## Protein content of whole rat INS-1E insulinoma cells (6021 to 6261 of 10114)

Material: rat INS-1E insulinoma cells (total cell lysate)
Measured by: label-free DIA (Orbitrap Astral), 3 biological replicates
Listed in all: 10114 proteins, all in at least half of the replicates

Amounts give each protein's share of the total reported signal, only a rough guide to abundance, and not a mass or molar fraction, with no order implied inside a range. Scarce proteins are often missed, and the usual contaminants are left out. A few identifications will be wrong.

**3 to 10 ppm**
AABR07009105.1 (Uncharacterized protein) [A0A8I6GIN3]; AABR07028615.1 (FERM domain containing 4A) [A0A8I6B3B1]; Abcb6 (ATP-binding cassette sub-family B member 6) [O70595]; Ache (Carboxylic ester hydrolase) [Q505J2]; Actr3b (Actin related protein 3B) [F1LY09]; Agap1 (ArfGAP with GTPase domain, ankyrin repeat and PH domain 1) [A0A8I6A118]; Akap11 (A-kinase anchoring protein 11) [D3ZS99]; Alkbh6 (Probable RNA/DNA demethylase ALKBH6) [G3V9E2]; Ankmy2 (Ankyrin repeat and MYND domain-containing protein 2) [A0A0G2K8N6]; Ankrd11 (Ankyrin repeat domain-containing protein 11) [A0A8I6AA00]; Ankrd54 (Ankyrin repeat domain-containing protein 54) [Q566C8]; Anln (Anillin, actin binding protein) [A0A8I6AE50]; Anxa2 (Annexin A2) [Q07936]; Apba2 (Amyloid-beta A4 precursor protein-binding family A member 2) [O35431]; Apex2 (DNA-(apurinic or apyrimidinic site) endonuclease) [A0ABK0M0J1]; Arhgap44 (Rho GTPase-activating protein 44) [F1LQX4]; Arid5b (AT-rich interactive domain-containing protein 5B) [A0A8I6AEL5].
Arl15 (ADP-ribosylation factor like GTPase 15) [A0A8I6ALE9]; Armc9 (LisH domain-containing protein ARMC9) [A0A0G2K9J8]; Atg12 (Ubiquitin-like protein ATG12) [Q2TBJ5]; Atp6v1f (V-type proton ATPase subunit F) [P50408]; Bcam (Basal cell adhesion molecule) [Q9ESS6]; Bcar1 (Breast cancer anti-estrogen resistance protein 1) [Q63767]; Borcs7 (BLOC-1-related complex subunit 7) [A0ABK0LBS5]; Brd1 (Bromodomain containing 1) [D3ZUW8]; Brd8 (Bromodomain-containing protein 8) [E9PTN1]; Btg3 (Protein BTG3) [O88677]; C17h5orf24 (Similar to human chromosome 5 open reading frame 24) [M0R469]; C7h8orf33 (Similar to human chromosome 8 open reading frame 33) [D3ZDG0]; C9orf72 (Guanine nucleotide exchange factor C9orf72 homolog) [Q66HC3]; Caap1 (Caspase activity and apoptosis inhibitor 1) [G3V6Y7]; Cacna1h (Calcium voltage-gated channel subunit alpha1 H) [A0A8I6AUK1]; Cadm2 (Cell adhesion molecule 2) [Q1WIM2]; Capn5 (Calpain-5) [A0A0G2JYD8].
Carmil2 (Capping protein regulator and myosin 1 linker 2) [A0A8I6AF10]; Casp7 (Caspase 7) [A0A0G2K9Z4]; Cbfa2t2 (CBFA2/RUNX1 partner transcriptional co-repressor 2) [A0ABK0M6K1]; Cbl (E3 ubiquitin-protein ligase CBL) [A0A8I6G3R2]; Cbx6 (Chromobox 6) [E9PT11]; Ccdc51 (Coiled-coil domain containing 51) [A0A8I6A8L1]; Ccnb2 (Cyclin B2) [Q5M857]; Cdk19 (cyclin-dependent kinase) [D3ZDM6]; Cdyl (Chromodomain Y-like) [A0A8I6G3K3]; Celsr2 (Cadherin, EGF LAG seven-pass G-type receptor 2) [G3V8P3]; Cenpt (Centromere protein T) [Q561R1]; Chd8 (Chromodomain-helicase-DNA-binding protein 8) [Q9JIX5]; Clcn5 (H(+)/Cl(-) exchange transporter 5) [P51796]; Cnnm3 (Metal transporter) [D4ACK7]; Commd1 (COMM domain-containing protein 1) [F7DLW7]; Crlf3 (Cytokine receptor-like factor 3) [A0A8I6AEZ7]; Cul9 (Cullin-9) [A0A0G2K652].
Cxxc5 (CXXC-type zinc finger protein 5) [Q5XIQ3]; Dbndd2 (Dysbindin domain-containing protein 2) [A0ABK0LCG8]; Dcaf13 (DDB1- and CUL4-associated factor 13) [F1M7P1]; Dcaf15 (DDB1 and CUL4 associated factor 15) [D3ZFW6]; Dgat1 (O-acyltransferase) [A0A8I6GCT2]; Dlg4 (Disks large homolog 4) [P31016]; Dnajb5 (DnaJ heat shock protein family (Hsp40) member B5) [A0A0G2K9H9]; Dnajc22 (DnaJ homolog subfamily C member 22) [Q5PR00]; Dnajc24 (DnaJ homolog subfamily C member 24) [F1M2S2]; Dnajc30 (DnaJ homolog subfamily C member 30, mitochondrial) [A6J0F1]; Dph7 (Diphthine methyltransferase) [D4A1S8]; Elovl7 (Very long chain fatty acid elongase 7) [D4ADY9]; ENSRNOG00000065597 (Zinc finger protein 668) [A0A8I6A933]; Epb41l4b (Band 4.1-like protein 4B) [B2RYE5]; Eral1 (GTPase Era, mitochondrial) [Q5EBA0]; Evi5 (Ecotropic viral integration site 5) [A0A8I5ZM01]; Fads3 (Fatty acid desaturase 3) [Q8K1P9].
Faim (Fas apoptotic inhibitory molecule 1) [Q8R5H8]; Fam13b (Protein FAM13B) [A0A8I5ZRM9]; Fam168a (Family with sequence similarity 168, member A) [A0A8I5ZR57]; Farp2 (FERM, ARHGEF and pleckstrin domain-containing protein 2) [D3ZFK8]; Fastkd2 (FAST kinase domains 2) [A0ABK0LZX7]; Fbxo10 (F-box only protein 10) [A0A1B0GWU1]; Fbxw11 (F-box and WD repeat domain containing 11) [A0A0G2JVE0]; Fer (Tyrosine-protein kinase Fer) [P09760]; Fgd4 (FYVE, RhoGEF and PH domain-containing protein 4) [A0A0G2K2S8]; Fignl1 (Fidgetin-like protein 1) [Q6GX84]; Flrt1 (Leucine-rich repeat transmembrane protein FLRT1) [D4AC39]; Frmd4b (FERM domain containing 4B) [A0ABK0L3U2]; Furin (Furin) [P23377]; Gcsh (Glycine cleavage system H protein, mitochondrial) [Q5I0P2]; Gdap2 (Ganglioside-induced differentiation-associated-protein 2) [Q66H63]; Gipc1 (GIPC PDZ domain containing family, member 1) [A0A8I6ABP2]; Gramd1a (Protein Aster-A) [Q3KR56].
Hcn4 (Potassium/sodium hyperpolarization-activated cyclic nucleotide-gated channel 4) [Q9JKA7]; Hddc3 (Guanosine-3',5'-bis(diphosphate) 3'-pyrophosphohydrolase MESH1) [A0A8I5ZQC5]; Hexim2 (HEXIM P-TEFb complex subunit 2) [A6HJQ2]; Hps1 (HPS1, biogenesis of lysosomal organelles complex 3 subunit 1) [A0A8I6AEI1]; Hus1 (Checkpoint protein) [D3ZNA8]; Ikzf4 (IKAROS family zinc finger 4) [A0A8I6AS15]; Irf3 (Interferon regulatory factor 3) [F7EXX5]; Itfg2 (Integrin alpha FG-GAP repeat containing 2) [A0ABK0LWZ2]; Jpt2 (Jupiter microtubule associated homolog 2) [Q5BK20]; Kat6a (Histone acetyltransferase KAT6A) [Q5TKR9]; Kdelr2 (ER lumen protein-retaining receptor 2) [Q5U305]; Khk (Ketohexokinase) [A0A8I6G7X9]; Kif23 (Kinesin family member 23) [A0A8I6GJ20]; Klhl8 (Kelch-like family member 8) [A0ABK0LYQ9]; Lrrc46 (Leucine-rich repeat-containing protein 46) [Q6AXZ2]; Lztr1 (Leucine zipper like post translational regulator 1) [A6JSL5]; Magi1 (Membrane associated guanylate kinase, WW and PDZ domain containing 1) [A0ABK0L9K4].
Man2c1 (Alpha-mannosidase 2C1) [F1LPQ3]; Maneal (Mannosidase, endo-alpha-like) [F1M1G2]; Map3k2 (mitogen-activated protein kinase kinase kinase) [F1M9D0]; Mapk4 (Mitogen-activated protein kinase 4) [G3V9J9]; Mapk8ip1 (C-Jun-amino-terminal kinase-interacting protein 1) [Q9R237]; Marchf6 (RING-type E3 ubiquitin transferase) [A0A8I5ZPM5]; Mbip (MAP3K12 binding inhibitory protein 1) [F1LRS1]; Mcfd2 (Multiple coagulation factor deficiency protein 2 homolog) [Q8K5B3]; Mcub (Calcium uniporter regulatory subunit MCUb) [F1LUQ0]; Med13 (Mediator of RNA polymerase II transcription subunit 13) [F1LXU0]; Med4 (Mediator of RNA polymerase II transcription subunit 4) [Q561Q8]; Mettl6 (tRNA N(3)-cytidine methyltransferase METTL6) [Q6AXU8]; Mfhas1 (Multifunctional ROCO family signaling regulator 1) [A0A8I5ZRZ8]; Mgat2 (Alpha-1,6-mannosyl-glycoprotein 2-beta-N-acetylglucosaminyltransferase) [Q09326]; Mideas (Mitotic deacetylase associated SANT domain protein) [D4ACA6]; Mitd1 (MIT domain-containing protein 1) [Q5I0J5]; Mllt6 (MLLT6, PHD finger containing) [A0A0G2K809].
Mmachc (Cyanocobalamin reductase / alkylcobalamin dealkylase) [D4A729]; Mnd1 (Meiotic nuclear division protein 1 homolog) [F1LWN6]; Mpp3 (MAGUK p55 subfamily member 3) [O88954]; Mrpl12 (Large ribosomal subunit protein bL12m) [D3ZXF9]; Msh3 (DNA mismatch repair protein) [A0ABK0LER1]; Msl3 (MSL complex subunit 3) [A0A8I6A9H7]; Mtg1 (Mitochondrial GTPase 1) [E9PTB3]; Mto1 (5-taurinomethyluridine-[tRNA] synthase subunit MTO1, mitochondrial) [F1LYH3]; Myd88 (Myeloid differentiation primary response protein MyD88) [Q6Y1S1]; Nadsyn1 (Glutamine-dependent NAD(+) synthetase) [A0A8I6GEG1]; Nat1 (Arylamine N-acetyltransferase 1) [P50297]; Ncaph2 (Condensin-2 complex subunit H2) [A0A0G2K4H8]; Ncs1 (Neuronal calcium sensor 1) [P62168]; Ndufaf2 (NADH:ubiquinone oxidoreductase complex assembly factor 2) [A0A0G2JZF6]; Neo1 (Neogenin) [A0A8I5Y1H5]; Ngfr (Tumor necrosis factor receptor superfamily member 16) [P07174]; Nhsl3 (NHS like 3) [A0A8I6B5N9].
Nmrk1 (Nicotinamide riboside kinase 1) [Q6AY91]; Nr2c1 (Nuclear receptor subfamily 2 group C member 1) [Q8VIJ4]; Nxt2 (Nuclear transport factor 2-like export factor 2) [A0A8I5ZTZ1]; Ogfod2 (2-oxoglutarate and iron-dependent oxygenase domain containing 2) [A0ABK0LFE4]; Orc1 (Origin recognition complex subunit 1) [Q80Z32]; P4htm (Transmembrane prolyl 4-hydroxylase) [D3ZJG3]; Parp10 (Poly [ADP-ribose] polymerase) [A0A8I6AH37]; Parp8 (Poly [ADP-ribose] polymerase) [F1M9T2]; Pcnx3 (Pecanex-like protein) [A0A8I6AU25]; Pdk2 ([Pyruvate dehydrogenase (acetyl-transferring)] kinase isozyme 2, mitochondrial) [Q64536]; Pdlim5 (PDZ and LIM domain 5) [A0A8I6ADM7]; Pex5l (Peroxisomal biogenesis factor 5-like) [A0ABK0KZ03]; Phc3 (Polyhomeotic homolog 3) [D3ZS50]; Phf21a (PHD finger protein 21A) [A0A8I5ZL73]; Phf23 (PHD finger protein 23) [A0A8I5ZRG2]; Phkg1 (Phosphorylase b kinase gamma catalytic chain, skeletal muscle/heart isoform) [P13286]; Phyh (Phytanoyl-CoA dioxygenase, peroxisomal) [P57093].
Pigq (Phosphatidylinositol glycan anchor biosynthesis, class Q) [Q642B8]; Pikfyve (1-phosphatidylinositol 3-phosphate 5-kinase) [A0A8I5YBG1]; Plat (Tissue-type plasminogen activator) [P19637]; Plekhf2 (Pleckstrin homology domain-containing family F member 2) [B1WBV4]; Plekhm1 (Pleckstrin homology domain-containing family M member 1) [Q5PQS0]; Pop7 (Ribonuclease P protein subunit p20) [D3ZQJ2]; Pphln1 (Periphilin 1) [A0A8I6B6J6]; Ppl (Periplakin) [D4A5T8]; Ppp1r12b (Protein phosphatase 1 regulatory subunit) [A0A8I6A6B6]; Prdm2 (PR domain zinc finger protein 2) [F1LQ66]; Proser1 (Proline and serine rich 1) [D4A1X9]; Ptcd2 (Pentatricopeptide repeat-containing protein 2, mitochondrial) [A0A8I5ZPV5]; Pwwp2a (PWWP domain containing 2A) [A0A8I5ZT71]; Pxylp1 (2-phosphoxylose phosphatase 1) [Q66H78]; Rab29 (Ras-related protein Rab-7L1) [Q63481]; Rab3il1 (RAB3A interacting protein-like 1) [A0A8I6ATQ8]; Rad23a (UV excision repair protein RAD23) [F7FJT3].
Rad9a (Cell cycle checkpoint control protein) [D3ZXM2]; Rapgef5 (Rap guanine nucleotide exchange factor 5) [A0A8I6A853]; Rb1cc1 (RB1-inducible coiled-coil protein 1) [D3ZHK4]; Rbfa (Ribosome binding factor A) [A0A0G2K1B0]; Rbm34 (RNA-binding protein 34) [Q5M9F1]; Rcbtb1 (RCC1 and BTB domain-containing protein 1) [A0A8I5ZM64]; Rel (REL proto-oncogene, NF-kB subunit) [F1M5R1]; Retreg1 (Reticulophagy regulator 1) [Q5FVM3]; Retreg2 (Reticulophagy regulator family member 2) [A0A8L2UMN5]; Rhbdd2 (Rhomboid domain containing 2) [D3ZQG3]; Rhbdf2 (Inactive rhomboid protein) [F1LWZ3]; Rimbp2 (RIMS binding protein 2) [A0A0G2K4J8]; Rmp24 (UPF0711 protein C18orf21 homolog) [Q4V7D8]; Rnf113a2 (Ring finger protein 113A2) [Q67ER1]; Rp9 (RP9, pre-mRNA splicing factor) [A0A8I6A7C2]; Rtf2 (Replication termination factor 2) [Q3T1J8]; Rxra (Retinoic acid receptor RXR-alpha) [Q05343].
Samd8 (Sterile alpha motif domain containing 8) [A0ABK0L6F7]; Sdc1 (Syndecan-1) [P26260]; Sirpa (Tyrosine-protein phosphatase non-receptor type substrate 1) [P97710]; Slc35c2 (Solute carrier family 35 member C2) [B2RYM9]; Slc4a7 (Sodium bicarbonate cotransporter 3) [Q9R1N3]; Smg5 (Nonsense-mediated mRNA decay factor) [E9PU03]; Snx8 (Sorting nexin 8) [A0ABK0M0V2]; Sptbn2 (Spectrin beta chain, non-erythrocytic 2) [Q9QWN8]; Sptlc2 (Serine palmitoyltransferase 2) [Q3B7D2]; Stra6l (Hypothetical LOC298077) [A6IJA5]; Stx4 (Syntaxin 4) [A0A8I5ZKM3]; Sult2b1 (Sulfotransferase 2B1) [Q29YR5]; Syk (Tyrosine-protein kinase SYK) [Q64725]; Tab2 (TGF-beta-activated kinase 1 and MAP3K7-binding protein 2) [Q5U303]; Tada3 (Transcriptional adapter 3) [Q4V8F5]; Taf2 (Transcription initiation factor TFIID subunit 2) [F1LNY6]; Tanc2 (Tetratricopeptide repeat, ankyrin repeat and coiled-coil containing 2) [A0A0G2K9J0].
Tarbp1 (TAR (HIV-1) RNA binding protein 1) [A0A0G2JYA7]; Tctn3 (Tectonic family member 3) [A0A0G2JTR3]; Telo2 (Telomere length regulation protein TEL2 homolog) [D3ZQ30]; Tex30 (Testis expressed 30) [A0A8I5ZZM4]; Tgfbrap1 (Transforming growth factor, beta receptor associated protein 1) [A0A0G2JV19]; Thap11 (THAP domain-containing protein 11) [D3ZHX2]; Timmdc1 (Complex I assembly factor TIMMDC1, mitochondrial) [Q6AY94]; Tmem101 (Transmembrane protein 101) [G3V8U1]; Tmem134 (Transmembrane protein 134) [D3ZF56]; Tmem161b (Transmembrane protein 161B) [A0A8I5Y238]; Tmem222 (Transmembrane protein 222) [A0A8I6AIW6]; Tmem9 (Tmem9 protein) [A6ICH5]; Tom1l1 (TOM1-like protein 1) [F1LM81]; Tpgs1 (Tubulin polyglutamylase complex subunit 1) [D4A463]; Traf3ip2 (Traf3 interacting protein 2) [F7ENK0]; Tsen15 (tRNA-splicing endonuclease subunit SEN15) [A0A0G2K1V3]; Ttc12 (Tetratricopeptide repeat protein 12) [A0A8I6GMH4].
Tubgcp6 (Tubulin gamma complex component 6) [A0A8I6AN33]; Ube3b (Ubiquitin-protein ligase E3B) [A0A0G2K0E7]; Uevld (UEV and lactate/malate dehyrogenase domains) [A0A8I6ALM7]; Unc79 (Unc-79 homolog, NALCN channel complex subunit) [A0A8I5ZJJ4]; Usp40 (Ubiquitin carboxyl-terminal hydrolase 40) [D3ZL95]; Wbp4 (WW domain-binding protein 4) [Q5HZF2]; Wdr19 (WD repeat-containing protein 19) [F1LV01]; Wdr35 (WD repeat-containing protein 35) [A6N6J5]; Wdr43 (WD repeat domain 43) [A0ABK0M8K2]; Xylb (Xylulose kinase) [Q3MIF4]; Zcchc7 (Zinc finger CCHC domain-containing protein 7) [B1WC15]; Zfhx3 (Zinc finger homeobox 3) [A0ABK0L407]; Zfp3 (Zinc finger protein 3) [D3ZIG3]; Zfp41 (Zinc finger protein 41) [D3ZZK5]; Zfp593 (Zinc finger protein 593) [F7FMG9]; Zfp629 (Zinc finger protein 629) [A0A8I6AQ11]; Zfp637 (Zinc finger protein 637) [A0ABK0L0F5].
Zkscan3 (Zinc finger protein 307) [F7DP88]; Znf143 (Zinc finger protein 143) [Q5XIU2]; Znf48 (Zinc finger protein 48) [A0ABK0LDS8].